Nicotianamine

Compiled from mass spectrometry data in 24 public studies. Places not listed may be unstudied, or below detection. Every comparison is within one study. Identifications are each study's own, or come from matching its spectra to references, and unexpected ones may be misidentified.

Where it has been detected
feces (Homo sapiens): 3 studies
cecal contents (Mus musculus): 3 studies
shoot (Arabidopsis thaliana): 2 studies
leaf (Lactuca sativa): 2 studies
leaf (Oryza sativa): 2 studies
edible part (Allium sativum): 1 study
bulb (Allium sativum): 1 study
inflorescence (Arabidopsis thaliana): 1 study
leaf (Arabidopsis thaliana): 1 study
root (Arabidopsis thaliana): 1 study
edible part (Beta vulgaris): 1 study
hypocotyl explant (Brassica napus): 1 study
edible part (Capsicum annuum): 1 study
edible part (Cicer arietinum): 1 study
edible part (Daucus carota): 1 study
fruit (Eriobotrya japonica): 1 study
edible part (Glycine max): 1 study
edible part (Lactuca sativa): 1 study
cecal contents (Mus musculus with Clostridioides difficile): 1 study
feces (Mus musculus): 1 study
cecum (Mus musculus with Escherichia coli): 1 study
cecum (Mus musculus): 1 study
colon contents (Mus musculus): 1 study
proximal small intestine contents (Mus musculus): 1 study
mid small intestine contents (Mus musculus): 1 study
distal small intestine contents (Mus musculus): 1 study
leaf (Nicotiana tabacum): 1 study
leaf (Nicotiana tabacum with Cucumber mosaic virus): 1 study
edible part (Ocimum basilicum): 1 study
caryopsis (Oryza sativa): 1 study
edible part (Phaseolus vulgaris): 1 study
edible part (Prunus persica): 1 study
edible part (Pyrus communis): 1 study
ovary (Solanum lycopersicum): 1 study
edible part (Solanum lycopersicum): 1 study
fruit (Solanum lycopersicum): 1 study
edible part (Solanum tuberosum): 1 study
edible part (Spinacia oleracea): 1 study
root (Thesium chinense): 1 study
haustorium (Thesium chinense): 1 study
wine (Vitis vinifera): 1 study
feces (microbial community with Homo sapiens): 1 study

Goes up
amoxicillin vs vehicle [luminal contents of the cecum of C57BL/6 mice]: 14-fold (n=6)
amoxicillin vs vehicle [luminal contents of the colon of C57BL/6 mice]: 15-fold (n=5)
amoxicillin vs vehicle [luminal contents of the distal small intestine of C57BL/6 mice]: 4.4-fold (n=6)

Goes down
cultivar Kasalath (indica) vs cultivar Nipponbare (japonica) [mature seeds (caryopses) of rice]: 2.8-fold (n=4)
30 h after C. difficile challenge vs before challenge [cecal content of cefoperazone-treated adult C57BL/6 mice]: 5.6-fold (n=7)
week 2 vs week 1 after diagnosis [stool of people with primary Clostridioides difficile infection]: 3-fold (n=46)
week 4 vs week 1 after diagnosis [stool of people with primary Clostridioides difficile infection]: 4.9-fold (n=36)